Ldlrap1 – Low density lipoprotein receptor adapter protein 1 in Mus musculus [Q8C142]

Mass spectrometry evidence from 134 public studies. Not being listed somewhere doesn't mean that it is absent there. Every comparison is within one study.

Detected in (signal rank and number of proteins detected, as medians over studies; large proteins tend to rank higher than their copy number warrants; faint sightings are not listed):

• intestinal crypts  #1100 of 4100 (1 study)
• glomeruli  #2100 of 9700 (1 study)
• Th17 cells  #1800 of 6000 (1 study)
• kidney glomerulus  #2400 of 8800 (1 study)
• Hepa 1-6 cells  #2100 of 6100 (2 studies, 1500 to 2600)
• naive CD4+ T cells  #1700 of 3800 (1 study)
• macrophages  #2100 of 5500 (2 studies, 830 to 3300)
• mesangial cells  #1600 of 3500 (1 study)
• hematopoietic progenitor cells  #2300 of 6600 (1 study)
• Hoxb8-derived macrophages  #2100 of 5100 (2 studies, 1900 to 2300)
• bone marrow-derived macrophages  #2300 of 6300 (5 studies, 2000 to 3800)
• induced regulatory T cells  #2000 of 3800 (1 study)
• podocytes  #2500 of 5500 (2 studies, 2300 to 2700)
• bone marrow neutrophils  #2300 of 3800 (2 studies, 2100 to 2500)
• spinal cord macrophages  #3400 of 8400 (1 study)
• RAW264.7 cells  #2300 of 3800 (2 studies, 1200 to 3400)
• MH22a cells  #3000 of 6300 (1 study)
• BV-2 cells  #3400 of 8100 (1 study)
• blastocyst  #2500 of 4200 (1 study)
• C2C12 cells  #3200 of 7200 (1 study)
• glomerulus  #2500 of 4200 (3 studies, 1800 to 2900)
• lung  #3500 of 7500 (6 studies, 2100 to 5700)
• cultured microglia  #3500 of 7000 (1 study)
• liver  #3400 of 6200 (31 studies, middle half 2600 to 3900)
• activated CD4+ T cells  #3000 of 4600 (2 studies)
• microglia  #3800 of 7400 (1 study)
• lung fibroblasts  #3900 of 7100 (1 study)
• peritoneal macrophages  #3800 of 6800 (1 study)
• hepatocytes  #3900 of 7100 (2 studies, 3800 to 4000)
• J774A.1 cells  #3600 of 5900 (1 study)
• kidney tubules  #3600 of 6100 (2 studies, 3300 to 4000)
• bone marrow  #4100 of 7600 (2 studies, 4000 to 4100)
• blood progenitor cells  #4200 of 8300 (1 study)
• N9 microglia  #3700 of 6300 (1 study)
• Th2 cells  #4000 of 7200 (2 studies)
• pluripotent stem cells  #3900 of 7000 (1 study)
• colon epithelial cells  #3700 of 6200 (2 studies, 2300 to 5200)
• IMG microglial cells  #4100 of 7700 (2 studies, 3600 to 4700)
• kidney  #3700 of 6000 (7 studies, 2500 to 5900)
• gonadal white adipocytes  #4200 of 7600 (1 study)
• CD8+ T cells  #4000 of 6900 (4 studies, 2400 to 5400)
• pancreatic cancer organoids  #3500 of 5100 (1 study)
• immortalized macrophages  #3400 of 4900 (1 study)
• blood myeloid cells  #3800 of 6000 (1 study)
• forebrain  #4300 of 7600 (1 study)
• spleen  #4000 of 6600 (7 studies, 1800 to 4900)
• B cells  #4200 of 7100 (2 studies, 3200 to 5100)
• embryonic stem cells  #3800 of 5900 (2 studies, 3600 to 4000)
• hepatoma cells  #4700 of 8600 (1 study)
• brown adipose tissue  #4500 of 7900 (1 study)
• visceral adipose tissue  #4800 of 8700 (1 study)
• leukemia stem cells  #4000 of 6100 (2 studies, 2400 to 5600)
• Ba/F3 cells  #3900 of 5700 (1 study)
• CD4+ T cells  #4400 of 7100 (3 studies, 3900 to 4500)
• fibroblasts  #4700 of 7900 (1 study)
• paw skin  #4400 of 6900 (2 studies, 4400 to 4500)
• ML-1 cells  #4500 of 7000 (1 study)
• subcutaneous adipose tissue  #5100 of 8700 (1 study)
• pancreas  #5000 of 7900 (1 study)
• thoracic aorta  #5200 of 7900 (1 study)
• pancreatic cancer cells  #4900 of 7100 (1 study)
• colon  #5600 of 8800 (1 study)
• embryonic fibroblasts  #5300 of 7700 (5 studies, 2800 to 6300)
• brain  #6600 of 11000 (1 study)

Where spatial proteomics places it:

• cytoplasm  liver

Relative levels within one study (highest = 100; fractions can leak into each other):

• mesangial cells 100, podocytes 45, glomerular endothelial cells 14
• BV-2 cells 100, cultured microglia 89, microglia 13

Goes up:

• TLR9 ligand added vs none, in wild-type B cells stimulated with anti-IgM and anti-CD40 [splenic CD23+ B cells from mice, purified and stimulated in vitro]: 1.5x (n=4)
• blastocyst vs full-grown oocyte [blastocysts from C57BL/6J female x PWK/PhJ male mice, cultured in vitro from 8-cell embryos vs full-grown oocytes of C57BL/6J female mice]: quantified only in Blastocyst (n=2)
• CPT1 inhibitor vs none, both under mTOR inhibitor for 5 days [single pre-implantation mouse embryos]: 2.2x (n=4)
• T-cadherin siRNA vs control siRNA [C2C12 mouse myotubes]: 2.2x (n=4)
• FOXK1 overexpression vs empty vector, non-stimulated [primary CD4+ T cells from mice transduced with a Foxk1 vector vs primary CD4+ T cells from mice transduced with an empty vector]: 1.6x (n=4)
• medium from Atg7 knockout adipocytes vs medium from wild type adipocytes, both on high-fat diet [medium conditioned for 24 h by gonadal white adipose tissue adipocytes from high-fat-diet-fed mice]: 1.8x (n=4)
• Kras G12D induction (doxycycline 24 h) vs uninduced [mouse iKras pancreatic ductal adenocarcinoma cells]: 2.2x (n=2)
• Slc6a6 (TauT) knockout vs wild type [Lin-negative leukemia stem cells sorted from spleens of leukemic mice]: 1.7x (n=5)
• NPLC0393 vs no NPLC0393, both with CCl4 [liver of male C57BL/6 mice]: 1.4x (n=3)
• 32 °C vs 37 °C, both in 350 mOsm/l medium [quiescent primary lung fibroblasts from mice, grown to confluence in culture]: 1.3x (n=2)
• imiquimod with vehicle gel vs vehicle gel only [back skin of adult mice]: 1.6x (n=6)
• hypoxia vs normoxia, wild type [murine T cells]: 1.9x (n=4)

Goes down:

• activated vs naive [primary B cells from mouse lymph nodes]: quantified only in Naive (n=3)
• LPS (10 ng/ml, 24 h) vs untreated [bone marrow-derived macrophages differentiated in vitro with M-CSF from C57BL/6J mice]: 1.7x (n=4)
• CD3/CD28 activation for 48 h vs non-stimulated, empty vector [primary CD4+ T cells from mice transduced with an empty vector]: 1.7x (n=4)
• CD3/CD28 stimulation for 48 h vs not stimulated, Foxk1 knockout [CD8+ T cells from wild-type mice]: 2.7x (n=4)
• DSS colitis day 80 vs healthy [decellularized extracellular matrix of colon from mice]: 3.2x (n=5)
• 6-AN/Cys@ZIF-8 (24 h) vs untreated [mouse Hepa1-6 hepatoma cells]: 1.5x (n=4)
• LPS (6 h) vs untreated [immortalized mouse macrophages (wild type)]: 3.5x (n=3)
• LPS (24 h) vs untreated [immortalized mouse macrophages (wild type)]: 4x (n=3)
• LPS (6 h) vs untreated, in MARCKS knockout cells [immortalized mouse macrophages with CRISPR MARCKS knockout]: 3.5x (n=3)
• LPS (24 h) vs untreated, in MARCKS knockout cells [immortalized mouse macrophages with CRISPR MARCKS knockout]: 3.4x (n=3)
• LPS (100 ng/ml, 24 h) vs untrained [macrophages differentiated in culture from mouse Hoxb8 progenitors with M-CSF]: 1.6x (n=4)
• poly(I:C) (10 µg/ml, 24 h) vs untrained [macrophages differentiated in culture from mouse Hoxb8 progenitors with M-CSF]: 1.5x (n=4)
• IgE and IL-33 vs untreated [cultured primary mouse mast cells]: 2x (n=4)
• IL-4 and IL-33 vs untreated [cultured primary mouse mast cells]: 1.7x (n=4)
• IgE, IL-4 and IL-33 vs untreated [cultured primary mouse mast cells]: 1.9x (n=4)
• 4F mini-oocytes (day 21) vs in vivo fully grown oocytes [oocyte-like cells (mini-oocytes) induced in culture from mouse embryonic stem cells vs fully grown oocytes collected from ovaries of mice]: 2x (n=3)
• zygotene vs leptotene spermatocytes [sorted male germ cells from mouse testis]: 1.8x (n=3)

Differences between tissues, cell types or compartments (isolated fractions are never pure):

• liver vs brain [Mus musculus]: 1.5x higher (n=2)
• mesangial cells vs endothelial cells [Mus musculus]: 7.2x higher (n=5)
• podocytes vs endothelial cells [Mus musculus]: 3.2x higher (n=5)

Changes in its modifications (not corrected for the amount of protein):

• S14 phosphorylation (Q8C142): 4OHT induction of cRAF-ErT2 (2 h) vs non-induced, both with DMSO [Erk1-knockout, Erk2-null mouse embryonic stem cells expressing analogue-sensitive Erk2 Q103A and inducible cRAF-ErT2]: 1.7x higher (n=3)
• S14 phosphorylation (Q8C142): day 3 vs day 1 after plating, Erk1 R84S [mouse NIH3T3 cell clones stably expressing human Erk1]: 4.4x lower (n=3)
• S14 phosphorylation (Q8C142): full-length Fgfr2 overexpression vs GFP [mouse NMuMG mammary epithelial cells stably expressing the indicated construct]: 1.6x higher (n=4)
• S14 phosphorylation (Q8C142): Fgfr2 lacking exon 18 overexpression vs GFP [mouse NMuMG mammary epithelial cells stably expressing the indicated construct]: 3.5x higher (n=4)
• S14 phosphorylation (Q8C142): Fgfr2 lacking exon 18 vs full-length Fgfr2 [mouse NMuMG mammary epithelial cells stably expressing the indicated construct]: 2.2x higher (n=4)
• S14 phosphorylation (Q8C142): Fgfr2 lacking exon 18 fused to Bicc1 vs full-length Fgfr2 fused to Bicc1 [mouse NMuMG mammary epithelial cells stably expressing the indicated construct]: 1.8x higher (n=3)
• S198 phosphorylation (Q8C142): chronic insulin vs untreated, both insulin-stimulated [mouse 3T3-L1 adipocytes differentiated in culture]: 2.1x lower (n=4)
• S198 phosphorylation (Q8C142): dexamethasone vs untreated, both insulin-stimulated [mouse 3T3-L1 adipocytes differentiated in culture]: 1.7x lower (n=4)
• S198 phosphorylation (Q8C142): ruxolitinib and EPO vs EPO alone, wild-type JAK2 [mouse Ba/F3 pro-B cells expressing JAK2]: 2.7x lower (n=4)
• S198 phosphorylation (Q8C142): quizartinib (24 h) vs untreated [mouse Ba/F3 cells expressing FLT3-ITD with the insertion in the juxtamembrane domain]: 1.8x lower (n=4)
• S198 phosphorylation (Q8C142): 4OHT induction of cRAF-ErT2 (2 h) vs non-induced, both with DMSO [Erk1-knockout, Erk2-null mouse embryonic stem cells expressing analogue-sensitive Erk2 Q103A and inducible cRAF-ErT2]: 1.7x higher (n=3)
• S198 phosphorylation (Q8C142): long-acting glucagon analogue vs vehicle, chow diet [liver of mice]: 1.6x higher (n=4)
• S198 phosphorylation (Q8C142): Fgfr2 lacking exon 18 overexpression vs GFP [mouse NMuMG mammary epithelial cells stably expressing the indicated construct]: 2x higher (n=4)
• S198 phosphorylation (Q8C142): Fgfr2 lacking exon 18 vs full-length Fgfr2 [mouse NMuMG mammary epithelial cells stably expressing the indicated construct]: 2x higher (n=4)
• S198 phosphorylation (Q8C142): Fgfr2 lacking exon 18 fused to Bicc1 vs full-length Fgfr2 fused to Bicc1 [mouse NMuMG mammary epithelial cells stably expressing the indicated construct]: 1.7x higher (n=3)
• S201 phosphorylation (Q8C142): 1-NM-PP1 vs DMSO pretreatment, both with 4OHT induction [Erk1-knockout, Erk2-null mouse embryonic stem cells expressing analogue-sensitive Erk2 Q103A and inducible cRAF-ErT2]: 1.6x higher (n=3)
• S201 phosphorylation (Q8C142): long-acting glucagon analogue vs vehicle, chow diet [liver of mice]: 2.7x higher (n=4)